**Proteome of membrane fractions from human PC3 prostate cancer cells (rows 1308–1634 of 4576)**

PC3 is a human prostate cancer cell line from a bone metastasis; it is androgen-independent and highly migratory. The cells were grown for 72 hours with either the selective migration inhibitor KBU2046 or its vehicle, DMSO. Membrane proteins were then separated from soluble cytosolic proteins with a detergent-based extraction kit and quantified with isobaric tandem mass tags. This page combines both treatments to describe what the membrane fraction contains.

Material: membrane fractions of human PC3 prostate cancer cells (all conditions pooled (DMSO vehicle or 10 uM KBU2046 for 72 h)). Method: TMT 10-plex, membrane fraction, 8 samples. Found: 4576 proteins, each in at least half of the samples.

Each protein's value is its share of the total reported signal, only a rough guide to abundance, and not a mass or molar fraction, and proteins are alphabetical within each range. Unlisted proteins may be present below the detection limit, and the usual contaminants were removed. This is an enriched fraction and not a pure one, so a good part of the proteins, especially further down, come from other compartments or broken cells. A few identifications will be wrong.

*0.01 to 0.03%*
ABCB10 [Q9NRK6] | annotated in: mitochondrion
ABCC3 [O15438] | annotated in: basolateral cell membrane and basal cell membrane
ABCF2 [Q9UG63]
ACBD5 [Q5T8D3] | annotated in: peroxisome
ACOT8 [O14734] | annotated in: peroxisome
ACTR1A [P61163] | annotated in: cytoplasm and cytoskeleton
ADPGK [Q9BRR6] | annotated in: secreted
AGPAT3 [Q9NRZ7] | annotated in: endoplasmic reticulum and nucleus
AGRN [O00468] | annotated in: secreted and extracellular space
AHSA1 [O95433] | annotated in: cytoplasm and cytosol
AIMP2 [Q13155] | annotated in: cytoplasm and cytosol
ALDH5A1 [P51649] | annotated in: mitochondrion
AMACR [Q9UHK6] | annotated in: peroxisome and mitochondrion
AMFR [Q9UKV5] | annotated in: endoplasmic reticulum
ANXA4 [P09525] | annotated in: zymogen granule membrane
AP1M1 [Q9BXS5] | annotated in: Golgi and cytoplasmic vesicle
AP3D1 [O14617] | annotated in: cytoplasm and Golgi
AP3M1 [Q9Y2T2] | annotated in: Golgi and cytoplasmic vesicle membrane
APP [P05067] | annotated in: cell membrane and membrane
ARHGAP1 [Q07960] | annotated in: cytoplasm
ARHGEF2 [Q92974] | annotated in: cytoplasm and cytoskeleton
ARHGEF7 [Q14155] | annotated in: cell junction and focal adhesion
ARL6IP5 [O75915] | annotated in: endoplasmic reticulum and cell membrane
ARMC10 [Q8N2F6] | annotated in: endoplasmic reticulum and mitochondrion
ARPC1A [Q92747] | annotated in: cytoplasm and cytoskeleton
ARPC1B [O15143] | annotated in: cytoplasm and cytoskeleton
ATIC [P31939] | annotated in: cytoplasm and cytosol
ATP2B4 [P23634] | annotated in: cell membrane and cell projection
ATP5ME [P56385] | annotated in: mitochondrion
ATP6V0A2 [Q9Y487] | annotated in: cell membrane and endosome membrane
B3GAT3 [O94766] | annotated in: Golgi
BAG3 [O95817] | annotated in: nucleus and cytoplasm
BCAP29 [Q9UHQ4] | annotated in: endoplasmic reticulum
BRD4 [O60885] | annotated in: nucleus and chromosome
BZW2 [Q9Y6E2] | annotated in: cytoplasm
CAMLG [P49069] | annotated in: endoplasmic reticulum
CAP1 [Q01518] | annotated in: cell membrane
CAPZB [P47756] | annotated in: cytoplasm and cytoskeleton
CARS2 [Q9HA77] | annotated in: mitochondrion
CD47 [Q08722] | annotated in: cell membrane
CDC42 [P60953] | annotated in: cell membrane and cytoplasm
CEP170 [Q5SW79] | annotated in: cytoplasm and cytoskeleton
CEPT1 [Q9Y6K0] | annotated in: endoplasmic reticulum and nucleus
CHD4 [Q14839] | annotated in: nucleus and cytoplasm
CHERP [Q8IWX8] | annotated in: cytoplasm and perinuclear region
CHMP2B [Q9UQN3] | annotated in: cytoplasm and cytosol
CHORDC1 [Q9UHD1]
CHP1 [Q99653] | annotated in: nucleus and cytoplasm
CKMT1A [P12532] | annotated in: mitochondrion
CLASP1 [Q7Z460] | annotated in: cytoplasm and cytoskeleton
CLCC1 [Q96S66] | annotated in: endoplasmic reticulum
COMTD1 [Q86VU5] | annotated in: membrane
COPZ1 [P61923] | annotated in: cytoplasm and Golgi
COQ5 [Q5HYK3] | annotated in: mitochondrion
COX6C [P09669] | annotated in: mitochondrion
CPSF2 [Q9P2I0] | annotated in: nucleus
CRNKL1 [Q9BZJ0] | annotated in: nucleus
CSNK2A1 [P68400] | annotated in: nucleus
CSNK2B [P67870] | annotated in: nucleus
CUL5 [Q93034] | annotated in: nucleus
CYP20A1 [Q6UW02] | annotated in: membrane
CYP51A1 [Q16850] | annotated in: endoplasmic reticulum and microsome membrane
D2HGDH [Q8N465] | annotated in: mitochondrion
DAAM1 [Q9Y4D1] | annotated in: cytoplasm and cytoskeleton
DCAF13 [Q9NV06] | annotated in: nucleus and nucleolus
DDX41 [Q9UJV9] | annotated in: nucleus and cytoplasm
DHODH [Q02127] | annotated in: mitochondrion
DHX16 [O60231] | annotated in: nucleus and nucleoplasm
DIMT1 [Q9UNQ2] | annotated in: nucleus and nucleoplasm
DNAJC1 [Q96KC8] | annotated in: endoplasmic reticulum and nucleus
DOCK6 [Q96HP0] | annotated in: cytoplasm and perinuclear region
DOCK7 [Q96N67] | annotated in: cell projection and axon
DYNLRB1 [Q9NP97] | annotated in: cytoplasm and cytoskeleton
EARS2 [Q5JPH6] | annotated in: mitochondrion
ECI1 [P42126] | annotated in: mitochondrion
ECPAS [Q5VYK3] | annotated in: endoplasmic reticulum and endosome
ECSIT [Q9BQ95] | annotated in: cytoplasm and nucleus
EEPD1 [Q7L9B9]
EIF3CL [B5ME19] | annotated in: cytoplasm
EIF3D [O15371] | annotated in: cytoplasm
EIF3G [O75821] | annotated in: cytoplasm and nucleus
EIF3L [Q9Y262] | annotated in: cytoplasm
EIF3M [Q7L2H7] | annotated in: cytoplasm
EIF4G3 [O43432]
ELAVL1 [Q15717] | annotated in: cytoplasm and nucleus
EMD [P50402] | annotated in: nucleus
EPN2 [O95208] | annotated in: cytoplasm and cytoplasmic vesicle
EPS15 [P42566] | annotated in: cytoplasm and cell membrane
ERAP2 [Q6P179] | annotated in: endoplasmic reticulum
ERGIC3 [Q9Y282] | annotated in: endoplasmic reticulum and Golgi
ERLIN1 [O75477] | annotated in: endoplasmic reticulum
ETFDH [Q16134] | annotated in: mitochondrion
ETS1 [P14921] | annotated in: nucleus and cytoplasm
EWSR1 [Q01844] | annotated in: nucleus and cytoplasm
FAM136A [Q96C01]
FAM3C [Q92520] | annotated in: secreted and cytoplasmic vesicle
FAR1 [Q8WVX9] | annotated in: peroxisome
FASTKD1 [Q53R41] | annotated in: mitochondrion
FBL [P22087] | annotated in: nucleus and nucleolus
FBN2 [P35556] | annotated in: secreted and extracellular space
FGFR1OP2 [Q9NVK5] | annotated in: cytoplasm
FIS1 [Q9Y3D6] | annotated in: mitochondrion and peroxisome
FKBP2 [P26885] | annotated in: endoplasmic reticulum
FKBP4 [Q02790] | annotated in: cytoplasm and cytosol
FLII [Q13045] | annotated in: nucleus and cytoplasm
FSCN1 [Q16658] | annotated in: cytoplasm and cytosol
FUNDC2 [Q9BWH2] | annotated in: mitochondrion and nucleus
G6PD [P11413] | annotated in: cytoplasm and cytosol
GADD45GIP1 [Q8TAE8] | annotated in: mitochondrion and nucleus
GALNT1 [Q10472] | annotated in: Golgi and secreted
GALNT3 [Q14435] | annotated in: Golgi
GATB [O75879] | annotated in: mitochondrion
GDAP2 [Q9NXN4]
GLRX3 [O76003] | annotated in: cytoplasm and cytosol
GPAA1 [O43292] | annotated in: endoplasmic reticulum
GPC1 [P35052] | annotated in: cell membrane and endosome
GPKOW [Q92917] | annotated in: nucleus
GPRC5C [Q9NQ84] | annotated in: cell membrane and cytoplasmic vesicle membrane
GUF1 [Q8N442] | annotated in: mitochondrion
H1-3 [P16402] | annotated in: nucleus and chromosome
HELLS [Q9NRZ9] | annotated in: nucleus
HGS [O14964] | annotated in: cytoplasm and early endosome membrane
HMGB1 [P09429] | annotated in: nucleus and chromosome
HMGCL [P35914] | annotated in: mitochondrion and peroxisome
HMMR [O75330] | annotated in: cell surface and cytoplasm
HNRNPUL1 [Q9BUJ2] | annotated in: nucleus
HSPB1 [P04792] | annotated in: cytoplasm and nucleus
HTATIP2 [Q9BUP3] | annotated in: cytoplasm
IK [Q13123] | annotated in: nucleus and nucleoplasm
INTS4 [Q96HW7] | annotated in: nucleus and cytoplasm
IST1 [P53990] | annotated in: cytoplasmic vesicle and cytoplasm
ITGAV [P06756] | annotated in: cell membrane and cell junction
KDM1A [O60341] | annotated in: nucleus and chromosome
KDSR [Q06136] | annotated in: endoplasmic reticulum
KIF2C [Q99661] | annotated in: cytoplasm and cytoskeleton
KPNA1 [P52294] | annotated in: cytoplasm and nucleus
KPNA4 [O00629] | annotated in: cytoplasm and nucleus
LARP7 [Q4G0J3] | annotated in: nucleus and nucleoplasm
LBR [Q14739] | annotated in: nucleus and endoplasmic reticulum
LIAS [O43766] | annotated in: mitochondrion
LMAN2L [Q9H0V9] | annotated in: endoplasmic reticulum and Golgi
LRRC40 [Q9H9A6]
LRRFIP1 [Q32MZ4] | annotated in: nucleus and cytoplasm
LSM7 [Q9UK45] | annotated in: nucleus
MACO1 [Q8N5G2] | annotated in: nucleus and cell projection
MACROD1 [Q9BQ69] | annotated in: nucleus
MAPRE1 [Q15691] | annotated in: cytoplasm and cytoskeleton
MCAT [Q8IVS2] | annotated in: mitochondrion
MCU [Q8NE86] | annotated in: mitochondrion
MESD [Q14696] | annotated in: endoplasmic reticulum
MFN1 [Q8IWA4] | annotated in: mitochondrion and cytoplasm
MFN2 [O95140] | annotated in: mitochondrion
MICOS13 [Q5XKP0] | annotated in: mitochondrion
MINPP1 [Q9UNW1] | annotated in: endoplasmic reticulum and secreted
MISP [Q8IVT2] | annotated in: cell junction and focal adhesion
MKRN2 [Q9H000] | annotated in: cytoplasm and nucleus
MPST [P25325] | annotated in: cytoplasm and mitochondrion
MRPL15 [Q9P015] | annotated in: mitochondrion
MRPL21 [Q7Z2W9] | annotated in: mitochondrion
MRPL22 [Q9NWU5] | annotated in: mitochondrion
MRPL24 [Q96A35] | annotated in: mitochondrion
MRPL3 [P09001] | annotated in: mitochondrion
MRPL41 [Q8IXM3] | annotated in: mitochondrion
MRPL46 [Q9H2W6] | annotated in: mitochondrion
MRPL9 [Q9BYD2] | annotated in: mitochondrion
MRPS18A [Q9NVS2] | annotated in: mitochondrion
MRPS25 [P82663] | annotated in: mitochondrion
MRRF [Q96E11] | annotated in: mitochondrion
MSH6 [P52701] | annotated in: nucleus and chromosome
MT-CO2 [P00403] | annotated in: mitochondrion
MTARC1 [Q5VT66] | annotated in: mitochondrion and membrane
MUL1 [Q969V5] | annotated in: mitochondrion and peroxisome
MYL12B [O14950]
MYL6 [P60660]
MYL6B [P14649]
NAA25 [Q14CX7] | annotated in: cytoplasm
NADK2 [Q4G0N4] | annotated in: mitochondrion
NAPG [Q99747] | annotated in: membrane and Golgi
NARS1 [O43776] | annotated in: cytoplasm
NASP [P49321] | annotated in: cytoplasm and nucleus
NCBP1 [Q09161] | annotated in: nucleus and cytoplasm
NCLN [Q969V3] | annotated in: endoplasmic reticulum
NDC80 [O14777] | annotated in: nucleus and chromosome
NDUFA2 [O43678] | annotated in: mitochondrion
NDUFA6 [P56556] | annotated in: mitochondrion
NDUFAF3 [Q9BU61] | annotated in: nucleus and mitochondrion
NDUFAF7 [Q7L592] | annotated in: mitochondrion
NDUFS8 [O00217] | annotated in: mitochondrion
NDUFV2 [P19404] | annotated in: mitochondrion
NEDD1 [Q8NHV4] | annotated in: cytoplasm and cytoskeleton
NF2 [P35240] | annotated in: cell projection and filopodium membrane
NLN [Q9BYT8] | annotated in: mitochondrion and cytoplasm
NOL7 [Q9UMY1] | annotated in: nucleus and nucleolus
NOP58 [Q9Y2X3] | annotated in: nucleus and nucleolus
NSA2 [O95478] | annotated in: nucleus and nucleolus
NSUN4 [Q96CB9] | annotated in: mitochondrion
NT5C3A [Q9H0P0] | annotated in: cytoplasm and endoplasmic reticulum
NUDC [Q9Y266] | annotated in: cytoplasm and cytoskeleton
NUP62 [P37198] | annotated in: nucleus and nuclear pore complex
OBI1 [Q5W0B1] | annotated in: chromosome
OCIAD1 [Q9NX40] | annotated in: endosome
OCIAD2 [Q56VL3] | annotated in: endosome and mitochondrion
ODR4 [Q5SWX8] | annotated in: membrane
OGFOD3 [Q6PK18] | annotated in: membrane
OXA1L [Q15070] | annotated in: mitochondrion
P3H3 [Q8IVL6] | annotated in: endoplasmic reticulum
PACSIN2 [Q9UNF0] | annotated in: cytoplasm and cytoskeleton
PALS2 [Q9NZW5] | annotated in: membrane
PCF11 [O94913] | annotated in: nucleus
PCMT1 [P22061] | annotated in: cytoplasm and cytosol
PCNT [O95613] | annotated in: cytoplasm and cytoskeleton
PDP1 [Q9P0J1] | annotated in: mitochondrion
PFN1 [P07737] | annotated in: cytoplasm and cytoskeleton
PGAM1 [P18669]
PIGU [Q9H490] | annotated in: endoplasmic reticulum
PKP3 [Q9Y446] | annotated in: nucleus and cell junction
PLCB3 [Q01970] | annotated in: cytoplasm and membrane
PNPLA4 [P41247] | annotated in: mitochondrion
POLD1 [P28340] | annotated in: nucleus
POLG2 [Q9UHN1] | annotated in: mitochondrion
POMK [Q9H5K3] | annotated in: endoplasmic reticulum
POP1 [Q99575] | annotated in: nucleus and nucleolus
PPOX [P50336] | annotated in: mitochondrion
PRKAR1A [P10644] | annotated in: cell membrane
PSMA1 [P25786] | annotated in: cytoplasm and nucleus
PSMC6 [P62333] | annotated in: cytoplasm and nucleus
PSMD8 [P48556]
PTCD1 [O75127] | annotated in: mitochondrion
PUM3 [Q15397] | annotated in: nucleus and nucleolus
PURA [Q00577] | annotated in: nucleus
PUS1 [Q9Y606] | annotated in: mitochondrion and nucleus
PYGB [P11216]
RAB11FIP1 [Q6WKZ4] | annotated in: recycling endosome and cytoplasmic vesicle
RAB23 [Q9ULC3] | annotated in: cell membrane and cytoplasm
RAB5A [P20339] | annotated in: cell membrane and early endosome membrane
RAB5B [P61020] | annotated in: cell membrane and early endosome membrane
RAB9A [P51151] | annotated in: cell membrane and endoplasmic reticulum
RABL3 [Q5HYI8]
RAD50 [Q92878] | annotated in: nucleus and chromosome
RAE1 [P78406] | annotated in: cytoplasm and nucleus
RBBP6 [Q7Z6E9] | annotated in: nucleus and nucleolus
RBM10 [P98175] | annotated in: nucleus
RBM14 [Q96PK6] | annotated in: nucleus and nucleolus
RBM26 [Q5T8P6]
RBM4B [Q9BQ04] | annotated in: nucleus and nucleolus
RDH14 [Q9HBH5]
RHOG [P84095] | annotated in: cell membrane
ROCK1 [Q13464] | annotated in: cytoplasm and cytoskeleton
RPAP3 [Q9H6T3]
RPL13A [P40429] | annotated in: cytoplasm
RPL22 [P35268] | annotated in: cytoplasm
RPL27A [P46776] | annotated in: cytoplasm
RPL36 [Q9Y3U8] | annotated in: cytoplasm and cytosol
RPL8 [P62917] | annotated in: cytoplasm
RPS10 [P46783] | annotated in: cytoplasm and nucleus
RPS12 [P25398] | annotated in: cytoplasm and nucleus
RPS18 [P62269] | annotated in: cytoplasm
RPS4X [P62701] | annotated in: cytoplasm and nucleus
RRAS2 [P62070] | annotated in: cell membrane and Golgi
RRP15 [Q9Y3B9]
RUFY2 [Q8WXA3] | annotated in: nucleus
RUSF1 [Q96GQ5] | annotated in: membrane
SART3 [Q15020] | annotated in: nucleus and nucleoplasm
SBDS [Q9Y3A5] | annotated in: cytoplasm and nucleus
SCO1 [O75880] | annotated in: mitochondrion
SCYL1 [Q96KG9] | annotated in: cytoplasm and cytoskeleton
SCYL2 [Q6P3W7] | annotated in: cytoplasmic vesicle and clathrin-coated vesicle
SDHAF2 [Q9NX18] | annotated in: mitochondrion
SEC11A [P67812] | annotated in: endoplasmic reticulum
SEC62 [Q99442] | annotated in: endoplasmic reticulum
SH3GLB1 [Q9Y371] | annotated in: cytoplasm and Golgi
SIPA1L3 [O60292] | annotated in: apical cell membrane
SLC1A5 [Q15758] | annotated in: cell membrane and melanosome
SLC25A14 [O95258] | annotated in: mitochondrion
SLC30A9 [Q6PML9] | annotated in: mitochondrion and nucleus
SLC35A4 [L0R6Q1] | annotated in: mitochondrion
SLIRP [Q9GZT3] | annotated in: mitochondrion and nucleus
SNRPA1 [P09661] | annotated in: nucleus
SNRPGP15 [A8MWD9] | annotated in: nucleus
SNX2 [O60749] | annotated in: early endosome membrane and cell projection
SNX6 [Q9UNH7] | annotated in: early endosome and early endosome membrane
SOAT1 [P35610] | annotated in: endoplasmic reticulum
SPR [P35270] | annotated in: cytoplasm
SPRYD7 [Q5W111]
SPTBN2 [O15020] | annotated in: cytoplasm and cytoskeleton
SRRM1 [Q8IYB3] | annotated in: nucleus
SRSF3 [P84103] | annotated in: nucleus and cytoplasm
SSR1 [P43307] | annotated in: endoplasmic reticulum
STK11IP [Q8N1F8] | annotated in: cytoplasm
STX12 [Q86Y82] | annotated in: endosome membrane and Golgi
STXBP1 [P61764] | annotated in: cytoplasm and cytosol
STXBP2 [Q15833]
SURF4 [O15260] | annotated in: endoplasmic reticulum and Golgi
TBC1D5 [Q92609] | annotated in: endosome membrane and cytoplasmic vesicle
TCIRG1 [Q13488] | annotated in: membrane
TEX264 [Q9Y6I9] | annotated in: endoplasmic reticulum and cytoplasmic vesicle
TFB1M [Q8WVM0] | annotated in: mitochondrion
TIMM10 [P62072] | annotated in: mitochondrion
TIMM8B [Q9Y5J9] | annotated in: mitochondrion
TM9SF2 [Q99805] | annotated in: endosome membrane and Golgi
TM9SF4 [Q92544] | annotated in: membrane and Golgi
TMED5 [Q9Y3A6] | annotated in: endoplasmic reticulum and Golgi
TNFAIP2 [Q03169]
TPP2 [P29144] | annotated in: cytoplasm and nucleus
TRIM4 [Q9C037] | annotated in: cytoplasm
TRIP12 [Q14669] | annotated in: nucleus and nucleoplasm
TRMT6 [Q9UJA5] | annotated in: nucleus
TST [Q16762] | annotated in: mitochondrion
TTC17 [Q96AE7] | annotated in: cytoplasm and cell membrane
TTC19 [Q6DKK2] | annotated in: mitochondrion
UBE2G2 [P60604] | annotated in: endoplasmic reticulum and lipid droplet
UFSP2 [Q9NUQ7] | annotated in: endoplasmic reticulum and cytoplasm
UGGT2 [Q9NYU1] | annotated in: endoplasmic reticulum
UHRF1 [Q96T88] | annotated in: nucleus
UQCC2 [Q9BRT2] | annotated in: mitochondrion
USO1 [O60763] | annotated in: cytoplasm and cytosol
USP33 [Q8TEY7] | annotated in: cytoplasm and perinuclear region
VMA21 [Q3ZAQ7] | annotated in: endoplasmic reticulum and cytoplasmic vesicle
VPS11 [Q9H270] | annotated in: endosome and late endosome membrane
VPS18 [Q9P253] | annotated in: late endosome membrane and lysosome
VPS53 [Q5VIR6] | annotated in: Golgi and endosome membrane
VRK2 [Q86Y07] | annotated in: cytoplasm and endoplasmic reticulum
WDR26 [Q9H7D7] | annotated in: cytoplasm and nucleus
XAB2 [Q9HCS7] | annotated in: nucleus
XPO4 [Q9C0E2] | annotated in: cytoplasm and nucleus
YARS1 [P54577] | annotated in: cytoplasm and nucleus
ZNF598 [Q86UK7] | annotated in: cytoplasm and cytosol